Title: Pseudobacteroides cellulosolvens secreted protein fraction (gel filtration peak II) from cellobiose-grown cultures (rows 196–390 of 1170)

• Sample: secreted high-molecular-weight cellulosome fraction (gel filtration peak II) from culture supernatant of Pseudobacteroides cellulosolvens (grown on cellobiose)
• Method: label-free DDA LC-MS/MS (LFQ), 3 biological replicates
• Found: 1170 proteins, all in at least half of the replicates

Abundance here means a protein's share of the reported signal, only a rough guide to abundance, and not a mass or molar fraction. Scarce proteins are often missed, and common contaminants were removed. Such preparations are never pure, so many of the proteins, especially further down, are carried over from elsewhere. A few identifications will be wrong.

196. Bccel_3708 – Butyrate--CoA ligase [A0A0L6JRP7] — 780 ppm
197. Bccel_3671 – Phosphoglycerate dehydrogenase [A0A0L6JSK3] — 770 ppm
198. Bccel_2462 – Lipolytic protein G-D-S-L family [A0A0L6JN60] — 750 ppm
199. Bccel_1510 – Peptidylprolyl isomerase [A0A0L6JKL6] — 740 ppm
200. Bccel_1904 – Peptidase S9 prolyl oligopeptidase catalytic domain-containing protein [A0A0L6JLJ4] — 740 ppm
201. Bccel_2822 – Glycoside hydrolase family 43 [A0A0L6JNY5] — 740 ppm
202. Bccel_0847 – Dockerin domain-containing protein [A0A0L6JJK4] — 730 ppm
203. Bccel_4177 – Glucuronoarabinoxylan endo-1,4-beta-xylanase [A0A0L6JSW0] — 720 ppm
204. Bccel_0528 – Copper amine oxidase-like domain-containing protein [A0A0L6JHF8] — 720 ppm
205. Bccel_0309 – Peptidylprolyl isomerase [A0A0L6JHT9] — 710 ppm
206. Bccel_1300 – Malonyl CoA-acyl carrier protein transacylase [A0A0L6JJZ8] — 710 ppm
207. lysS – Lysine--tRNA ligase [A0A0L6JN30] — 700 ppm
208. pheS – Phenylalanine--tRNA ligase alpha subunit [A0A0L6JR55] — 690 ppm
209. Bccel_3377 – Signal peptidase I [A0A0L6JQJ0] — 690 ppm
210. Bccel_4859 – Uncharacterized protein [A0A0L6JVA9] — 680 ppm
211. Bccel_5136 – Cellulose 1,4-beta-cellobiosidase [A0A0L6JVW1] — 680 ppm
212. Bccel_1250 – Mannan endo-1,4-beta-mannosidase [A0A0L6JJS2] — 680 ppm
213. Bccel_2269 – Alpha-glucan phosphorylase [A0A0L6JMK6] — 670 ppm
214. Bccel_3696 – S-layer domain-containing protein [A0A0L6JSM1] — 670 ppm
215. Bccel_2282 – Ferredoxin [A0A0L6JNR7] — 650 ppm
216. Bccel_0521 – Cellulase [A0A0L6JHS0] — 650 ppm
217. argS – Arginine--tRNA ligase [A0A0L6JRT4] — 640 ppm
218. argC – N-acetyl-gamma-glutamyl-phosphate reductase [A0A0L6JPP9] — 630 ppm
219. Bccel_4652 – TraB determinant protein [A0A0L6JU79] — 630 ppm
220. Bccel_4682 – Long-chain-fatty-acid--CoA ligase [A0A0L6JUA9] — 630 ppm
221. ffh – Signal recognition particle protein [A0A0L6JIX9] — 630 ppm, seen in 2 of 3
222. Bccel_2015 – Glycerophosphoryl diester phosphodiesterase [A0A0L6JLY5] — 630 ppm
223. Bccel_4995 – Nicotinate-nucleotide pyrophosphorylase [A0A0L6JV52] — 620 ppm
224. pfkA – ATP-dependent 6-phosphofructokinase [A0A0L6JL31] — 620 ppm
225. Bccel_4506 – Uncharacterized protein [A0A0L6JV01] — 610 ppm
226. Bccel_1712 – Xylan 1,4-beta-xylosidase [A0A0L6JL25] — 610 ppm
227. Bccel_1513 – FeS cluster assembly scaffold protein NifU [A0A0L6JK70] — 610 ppm
228. ilvD – Dihydroxy-acid dehydratase [A0A0L6JTG3] — 610 ppm
229. Bccel_2329 – Peptidase domain protein [A0A0L6JMR8] — 610 ppm
230. asd – Aspartate-semialdehyde dehydrogenase [A0A0L6JIB2] — 610 ppm
231. Bccel_2276 – Cellulosome anchoring protein cohesin region [A0A0L6JMI8] — 610 ppm
232. Bccel_1983 – Branched-chain-amino-acid aminotransferase [A0A0L6JLT3] — 600 ppm
233. Bccel_1896 – Endoglucanase [A0A0L6JLD0] — 590 ppm
234. Bccel_3814 – Endo-1,4-beta-xylanase [A0A0L6JS51] — 590 ppm
235. Bccel_4665 – Diguanylate cyclase [A0A0L6JU60] — 590 ppm
236. Bccel_0526 – Transglutaminase domain-containing protein [A0A0L6JHS5] — 580 ppm
237. grpE – Protein GrpE [A0A0L6JM26] — 570 ppm
238. purH – Bifunctional purine biosynthesis protein PurH [A0A0L6JNN9] — 560 ppm
239. Bccel_3386 – Alpha-2-macroglobulin domain protein 2 [A0A0L6JQY0] — 560 ppm
240. rplV – 50S ribosomal protein L22 [A0A0L6JN75] — 560 ppm
241. Bccel_0472 – Peptidylprolyl isomerase [A0A0L6JHP1] — 540 ppm
242. Bccel_1871 – S-layer domain-containing protein [A0A0L6JLA1] — 540 ppm
243. Bccel_5327 – Alcohol dehydrogenase (NADP(+)) [A0A0L6JWR6] — 530 ppm
244. rpoC – DNA-directed RNA polymerase subunit beta [A0A0L6JTF4] — 530 ppm
245. Bccel_2490 – Ribonucleoside-diphosphate reductase, adenosylcobalamin-dependent [A0A0L6JPE0] — 520 ppm
246. Bccel_0519 – Glucanase [A0A0L6JII5] — 520 ppm
247. Bccel_2654 – Transketolase [A0A0L6JNK0] — 520 ppm
248. argD – Acetylornithine aminotransferase [A0A0L6JNM0] — 510 ppm
249. Bccel_5620 – Lipolytic protein G-D-S-L family [A0A0L6JXP5] — 510 ppm
250. alaS – Alanine--tRNA ligase [A0A0L6JQY2] — 510 ppm
251. Bccel_3616 – Cellulose 1,4-beta-cellobiosidase [A0A0L6JSE9] — 510 ppm
252. Bccel_3473 – Uncharacterized protein [A0A0L6JQZ5] — 500 ppm
253. Bccel_2454 – Glycoside hydrolase family 18 [A0A0L6JMZ4] — 500 ppm
254. Bccel_5320 – Beta-glucosidase [A0A0L6JW30] — 500 ppm
255. Bccel_3614 – Cellulose 1,4-beta-cellobiosidase [A0A0L6JRM6] — 500 ppm
256. Bccel_1330 – Endoglucanase [A0A0L6JK23] — 500 ppm
257. rpsI – 30S ribosomal protein S9 [A0A0L6JN86] — 500 ppm
258. Bccel_1474 – Oxaloacetate decarboxylase [A0A0L6JLH6] — 490 ppm
259. Bccel_1475 – Biotin/lipoyl attachment domain-containing protein [A0A0L6JKI3] — 490 ppm
260. fabV – Trans-2-enoyl-CoA reductase [A0A0L6JPA1] — 490 ppm
261. Bccel_3751 – Peroxiredoxin [A0A0L6JSS4] — 480 ppm
262. rplT – 50S ribosomal protein L20 [A0A0L6JR24] — 480 ppm
263. proA – Gamma-glutamyl phosphate reductase [A0A0L6JNJ1] — 480 ppm
264. Bccel_4722 – Peptidase [A0A0L6JUF0] — 480 ppm
265. Bccel_1691 – 7-cyano-7-deazaguanine synthase [A0A0L6JKV9] — 470 ppm
266. Bccel_4045 – ABC transporter related protein [A0A0L6JSG8] — 470 ppm
267. leuB – 3-isopropylmalate dehydrogenase [A0A0L6JSR2] — 470 ppm
268. panC – Pantothenate synthetase [A0A0L6JIA1] — 470 ppm
269. Bccel_3506 – Putative conserved protein UCP033563 [A0A0L6JS68] — 470 ppm
270. greA – Transcription elongation factor GreA [A0A0L6JMV9] — 470 ppm
271. Bccel_5215 – Hydrogenase, Fe-only [A0A0L6JVS1] — 460 ppm
272. Bccel_1767 – S-layer domain-containing protein [A0A0L6JM75] — 450 ppm
273. Bccel_0665 – PA14 domain protein [A0A0L6JI60] — 450 ppm
274. Bccel_2733 – Glucanase [A0A0L6JQ05] — 450 ppm
275. Bccel_5100 – Sialate O-acetylesterase [A0A0L6JVG7] — 450 ppm
276. Bccel_1708 – Cys/Met metabolism pyridoxal-phosphate-dependent protein [A0A0L6JKU8] — 450 ppm
277. argG – Argininosuccinate synthase [A0A0L6JRF6] — 450 ppm
278. pfp – Pyrophosphate--fructose 6-phosphate 1-phosphotransferase [A0A0L6JSN7] — 450 ppm
279. thiC – Phosphomethylpyrimidine synthase [A0A0L6JVT2] — 450 ppm
280. glmU – Bifunctional protein GlmU [A0A0L6JNE4] — 440 ppm
281. Bccel_3166 – Copper amine oxidase-like domain-containing protein [A0A0L6JQC9] — 430 ppm
282. Bccel_3733 – Beta-xylanase [A0A0L6JRS4] — 430 ppm
283. Bccel_0437 – Dockerin domain-containing protein [A0A0L6JHJ2] — 430 ppm
284. Bccel_0464 – Spore coat protein CotH [A0A0L6JID0] — 410 ppm
285. Bccel_0658 – (FeFe)-hydrogenase maturation HydG, radical SAM [A0A0L6JI82] — 410 ppm
286. hisI – Histidine biosynthesis bifunctional protein HisIE [A0A0L6JST2] — 410 ppm
287. Bccel_0909 – Endoglucanase [A0A0L6JIS7] — 410 ppm
288. Bccel_0490 – Carbohydrate-binding CenC domain protein [A0A0L6JHP4] — 410 ppm
289. Bccel_1321 – Adenylosuccinate lyase [A0A0L6JJW9] — 410 ppm
290. rplJ – 50S ribosomal protein L10 [A0A0L6JTS6] — 410 ppm
291. Bccel_0129 – Glutamine synthetase type III domain-containing protein [A0A0L6JHC1] — 400 ppm
292. Bccel_1065 – Proteinase inhibitor I42, chagasin [A0A0L6JJ94] — 400 ppm
293. Bccel_5012 – Single-stranded nucleic acid binding R3H domain-containing protein [A0A0L6JVV1] — 400 ppm
294. dapA – 4-hydroxy-tetrahydrodipicolinate synthase [A0A0L6JJ07] — 400 ppm
295. rplE – 50S ribosomal protein L5 [A0A0L6JNA6] — 390 ppm
296. Bccel_5709 – Stress protein [A0A0L6JXF6] — 390 ppm
297. Bccel_1632 – Beta-xylanase [A0A0L6JKT3] — 380 ppm
298. Bccel_2049 – Cellulosome anchoring protein cohesin region [A0A0L6JLY7] — 380 ppm
299. Bccel_0132 – GTP-binding protein TypA [A0A0L6JGQ2] — 380 ppm
300. asnA – Aspartate--ammonia ligase [A0A0L6JLJ2] — 380 ppm
301. asnS – Asparagine--tRNA ligase [A0A0L6JK46] — 380 ppm
302. Bccel_2013 – Cysteine synthase [A0A0L6JLV9] — 370 ppm
303. Bccel_1202 – Glucokinase [A0A0L6JKN6] — 370 ppm
304. Bccel_4973 – Dockerin domain-containing protein [A0A0L6JVH1] — 370 ppm
305. Bccel_1364 – Regulator of chromosome condensation RCC1 [A0A0L6JL38] — 370 ppm
306. Bccel_0393 – Copper amine oxidase-like domain-containing protein [A0A0L6JGZ5] — 360 ppm
307. purC – Phosphoribosylaminoimidazole-succinocarboxamide synthase [A0A0L6JSU4] — 360 ppm
308. Bccel_5748 – Gp5/Type VI secretion system Vgr protein OB-fold domain-containing protein [A0A0L6JX87] — 360 ppm
309. Bccel_4897 – Proteinase inhibitor I42, chagasin [A0A0L6JUW6] — 360 ppm
310. Bccel_0908 – S-layer domain-containing protein [A0A0L6JIX7] — 360 ppm
311. Bccel_2501 – Glucokinase, ROK family [A0A0L6JN69] — 360 ppm
312. Bccel_3877 – Peptidyl-prolyl cis-trans isomerase [A0A0L6JS29] — 360 ppm
313. Bccel_5179 – Pectinesterase [A0A0L6JWT8] — 360 ppm
314. Bccel_4208 – Radical SAM domain protein [A0A0L6JTA2] — 360 ppm
315. Bccel_4546 – Uncharacterized protein [A0A0L6JV28] — 350 ppm
316. dapL – LL-diaminopimelate aminotransferase [A0A0L6JMW2] — 350 ppm
317. Bccel_0534 – Uncharacterized protein [A0A0L6JIK1] — 350 ppm
318. Bccel_2805 – (R)-citramalate synthase [A0A0L6JP21] — 350 ppm
319. Bccel_1519 – PBS lyase HEAT domain protein repeat-containing protein [A0A0L6JLL1] — 340 ppm
320. Bccel_5171 – Dockerin domain-containing protein [A0A0L6JVZ4] — 340 ppm
321. lysA – Diaminopimelate decarboxylase [A0A0L6JGR1] — 340 ppm
322. Bccel_2849 – Uncharacterized protein [A0A0L6JP69] — 340 ppm
323. Bccel_1820 – Leucine rich repeat 5 [A0A0L6JLD2] — 340 ppm
324. purD – Phosphoribosylamine--glycine ligase [A0A0L6JMF3] — 340 ppm
325. rpsB – 30S ribosomal protein S2 [A0A0L6JGR4] — 340 ppm
326. Bccel_1393 – Cellulosome anchoring protein cohesin region [A0A0L6JJS3] — 340 ppm
327. folD – Bifunctional protein FolD [A0A0L6JHD5] — 330 ppm
328. Bccel_3490 – Glutamate synthase (Ferredoxin) [A0A0L6JQX0] — 330 ppm
329. gyrA – DNA gyrase subunit A [A0A0L6JV57] — 330 ppm
330. purE – N5-carboxyaminoimidazole ribonucleotide mutase [A0A0L6JMF8] — 320 ppm
331. Bccel_3505 – Purine nucleoside phosphorylase [A0A0L6JQX9] — 320 ppm
332. Bccel_1260 – Endo-1,4-beta-xylanase [A0A0L6JJW3] — 320 ppm
333. Bccel_0497 – Arabinogalactan endo-beta-1,4-galactanase [A0A0L6JHR3] — 320 ppm
334. sigA – RNA polymerase sigma factor SigA [A0A0L6JHX8] — 320 ppm
335. Bccel_4429 – Dockerin domain-containing protein [A0A0L6JU00] — 310 ppm
336. Bccel_2277 – Cellulosome anchoring protein cohesin region [A0A0L6JNR4] — 310 ppm
337. Bccel_3316 – Sulfate adenylyltransferase subunit 1 [A0A0L6JQR9] — 310 ppm
338. Bccel_0337 – NLP/P60 protein [A0A0L6JH87] — 310 ppm
339. Bccel_2415 – Putative anti-sigma regulatory factor, serine/threonine protein kinase [A0A0L6JP58] — 310 ppm
340. Bccel_3613 – Cellulose 1,4-beta-cellobiosidase [A0A0L6JRD3] — 310 ppm
341. Bccel_0882 – Type 3a cellulose-binding domain protein [A0A0L6JJQ3] — 310 ppm
342. rplA – 50S ribosomal protein L1 [A0A0L6JTX8] — 300 ppm
343. Bccel_0548 – Phosphoglucomutase/phosphomannomutase [A0A0L6JHU6] — 300 ppm
344. Bccel_3832 – Beta propeller domain-containing protein [A0A0L6JRY9] — 300 ppm
345. Bccel_2645 – EF-hand domain-containing protein [A0A0L6JNN4] — 300 ppm
346. argH – Argininosuccinate lyase [A0A0L6JQZ8] — 300 ppm
347. Bccel_2002 – Cellulase [A0A0L6JMZ6] — 300 ppm
348. Bccel_4152 – Pectate lyase/Amb allergen [A0A0L6JST6] — 300 ppm
349. Bccel_5739 – Uncharacterized protein [A0A0L6JXI5] — 300 ppm
350. glyQS – Glycine--tRNA ligase [A0A0L6JLT6] — 300 ppm
351. Bccel_2300 – Dockerin domain-containing protein [A0A0L6JMP4] — 290 ppm
352. Bccel_5700 – APHP domain protein [A0A0L6JXY3] — 290 ppm
353. murE – UDP-N-acetylmuramoyl-L-alanyl-D-glutamate--2,6-diaminopimelate ligase [A0A0L6JGV6] — 290 ppm
354. carB – Carbamoyl-phosphate synthase large chain [A0A0L6JL29] — 290 ppm
355. frr – Ribosome-recycling factor [A0A0L6JHF4] — 290 ppm
356. Bccel_0881 – Cellulase [A0A0L6JID5] — 290 ppm
357. pyrC – Dihydroorotase [A0A0L6JL52] — 290 ppm
358. Bccel_4090 – Copper amine oxidase-like domain-containing protein [A0A0L6JSK4] — 280 ppm
359. rpmF – 50S ribosomal protein L32 [A0A0L6JJW4] — 280 ppm
360. Bccel_3315 – Nitrite and sulfite reductase 4Fe-4S region [A0A0L6JQI1] — 280 ppm
361. Bccel_0905 – Beta-N-acetylhexosaminidase [A0A0L6JIT1] — 280 ppm
362. Bccel_5387 – Peptidase M4 thermolysin [A0A0L6JWX8] — 280 ppm
363. Bccel_3675 – UPF0210 protein Bccel_3675 [A0A0L6JRC9] — 280 ppm
364. Bccel_3517 – Threonine synthase [A0A0L6JR42] — 270 ppm
365. ribH – 6,7-dimethyl-8-ribityllumazine synthase [A0A0L6JS06] — 270 ppm
366. ychF – Ribosome-binding ATPase YchF [A0A0L6JHC3] — 270 ppm
367. Bccel_3955 – ATPase associated with various cellular activities AAA_3 [A0A0L6JS53] — 270 ppm
368. Bccel_2578 – DUF2680 domain-containing protein [A0A0L6JPK4] — 270 ppm
369. rplF – 50S ribosomal protein L6 [A0A0L6JPG4] — 270 ppm
370. Bccel_1709 – Cys/Met metabolism pyridoxal-phosphate-dependent protein [A0A0L6JM14] — 270 ppm
371. Bccel_2979 – Tellurite resistance TerB [A0A0L6JPL0] — 270 ppm
372. rplK – 50S ribosomal protein L11 [A0A0L6JTF9] — 270 ppm
373. gatB – Aspartyl/glutamyl-tRNA(Asn/Gln) amidotransferase subunit B [A0A0L6JGW7] — 270 ppm
374. prfA – Peptide chain release factor 1 [A0A0L6JRQ9] — 270 ppm
375. gatA – Glutamyl-tRNA(Gln) amidotransferase subunit A [A0A0L6JHB9] — 270 ppm
376. Bccel_3459 – Dockerin domain-containing protein [A0A0L6JR64] — 270 ppm
377. Bccel_2570 – Putative PASTA sensor protein [A0A0L6JNG5] — 270 ppm
378. rplR – 50S ribosomal protein L18 [A0A0L6JN68] — 270 ppm
379. Bccel_2423 – Transcriptional regulator, AbrB family [A0A0L6JN34] — 260 ppm
380. Bccel_5537 – Rhodanese-like protein [A0A0L6JXG9] — 260 ppm
381. Bccel_4693 – Cellulosome anchoring protein cohesin region [A0A0L6JUM1] — 260 ppm
382. Bccel_1795 – Carbonic anhydrase [A0A0L6JLA7] — 250 ppm
383. Bccel_0991 – Glycoside hydrolase family 5 [A0A0L6JIR4] — 250 ppm
384. Bccel_3878 – Pyruvate kinase [A0A0L6JSA2] — 250 ppm
385. Bccel_1823 – Pentapeptide repeat protein [A0A0L6JLD4] — 250 ppm
386. Bccel_4486 – Carboxylic ester hydrolase [A0A0L6JUX9] — 250 ppm
387. proC – Pyrroline-5-carboxylate reductase [A0A0L6JH50] — 250 ppm
388. Bccel_1999 – Uncharacterized protein [A0A0L6JLV0] — 250 ppm
389. Bccel_2352 – Penicillin-binding protein 2 [A0A0L6JNZ4] — 240 ppm
390. Bccel_4055 – Dockerin domain-containing protein [A0A0L6JSH6] — 240 ppm